Drosophila melanogaster Idh Isocitrate dehydrogenase

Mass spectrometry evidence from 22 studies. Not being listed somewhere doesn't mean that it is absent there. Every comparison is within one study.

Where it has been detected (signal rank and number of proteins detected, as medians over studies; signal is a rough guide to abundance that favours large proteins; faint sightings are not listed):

- prepupa [rank 46 of 6900 (1 study)]
- larva [rank 48 of 5100 (2 studies, 15 to 81)]
- midgut [rank 28 of 1400 (3 studies, 4 to 72)]
- testis [rank 70 of 5700 (1 study)]
- head [rank 100 of 5300 (3 studies, 86 to 200)]
- whole body [rank 85 of 3100 (3 studies, 73 to 120)]
- S2 cells [rank 56 of 1400 (1 study)]
- flight muscle [rank 96 of 2200 (1 study)]
- S2 cells (Drosophila melanogaster with Cricket paralysis virus) [rank 64 of 750 (2 studies, 55 to 74)]
- embryo [rank 97 of 1600 (1 study)]
- S2R+ cells [rank 200 of 4200 (1 study)]
- trachea [rank 120 of 700 (1 study)]
- male accessory gland [rank 200 of 1500 (1 study)]
- female reproductive tract [rank 380 of 1700 (1 study)]

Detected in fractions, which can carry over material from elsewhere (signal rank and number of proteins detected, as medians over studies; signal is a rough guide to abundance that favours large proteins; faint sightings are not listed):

- L2-4 cells, cytoplasm [rank 120 of 3300 (1 study)]
- brain, mitochondria [rank 110 of 2000 (1 study)]
- L2-4 cells, membranes [rank 160 of 3900 (1 study)]
- L2-4 cells, soluble nuclear extract [rank 220 of 3800 (1 study)]
- L2-4 cells, chromatin [rank 220 of 3400 (1 study)]
- L2-4 cells, final pellet [rank 410 of 3300 (1 study)]

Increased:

- P. entomophila infection (6 h) vs uninfected [dissected guts of adult male Drosophila melanogaster]: 1.5x (n=5)
- P. entomophila infection (16 h) vs uninfected [dissected guts of adult male Drosophila melanogaster]: 1.6x (n=5)
- P. entomophila infection (16 h) vs uninfected [dissected guts of adult female Drosophila melanogaster]: 2x (n=5)

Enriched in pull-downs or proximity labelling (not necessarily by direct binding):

- cytosolic V5-TurboID vs lacZ without TurboID [NeutrAvidin pull-downs of biotinylated proteins from fat body of Drosophila melanogaster larvae 0 h after wing imaginal disc ablation]: 6.6x (n=3)
- Golgi Mgat2-TurboID vs lacZ without TurboID [NeutrAvidin pull-downs of biotinylated proteins from fat body of non-ablated Drosophila melanogaster larvae, sampled at the 0 h time point]: 2.4x (n=3)
- cytosolic V5-TurboID vs lacZ without TurboID [NeutrAvidin pull-downs of biotinylated proteins from fat body of non-ablated Drosophila melanogaster larvae, sampled at the 0 h time point]: 15x (n=3)
- Nanos-GFP pull-down vs GFP alone [anti-GFP pull-downs from ovaries of transgenic Drosophila melanogaster flies]: quantified only in Nanos (n=3)